3-deoxy-manno-octulosonate cytidylyltransferase (VIT_19s0014g02840) in Vitis vinifera

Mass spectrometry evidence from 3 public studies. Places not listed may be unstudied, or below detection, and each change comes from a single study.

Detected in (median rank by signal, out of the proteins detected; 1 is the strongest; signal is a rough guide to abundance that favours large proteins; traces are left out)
leaf; rank 380 of 2900 (1 study)
leaf (Vitis vinifera with Grapevine red blotch virus); rank 410 of 3000 (1 study)
leaf petiole (Vitis vinifera with Grapevine red blotch virus); rank 810 of 4000 (1 study)
young leaf; rank 630 of 2400 (1 study)
berry skin (Vitis vinifera with Vitis berlandieri with Vitis riparia); rank 410 of 1000 (1 study)
berry skin; rank 430 of 1000 (1 study)
young leaf (Vitis vinifera with Grapevine red blotch virus); rank 670 of 2400 (1 study)
berry skin (Vitis vinifera with Vitis labrusca); rank 420 of 820 (1 study)
leaf petiole; rank 920 of 3900 (1 study)

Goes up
veraison vs pre-veraison [berry mesocarp of Niagara Rosada grapevine]: 2.6-fold (n=3)
post-veraison vs pre-veraison [berry mesocarp of Niagara Rosada grapevine]: 3-fold (n=3)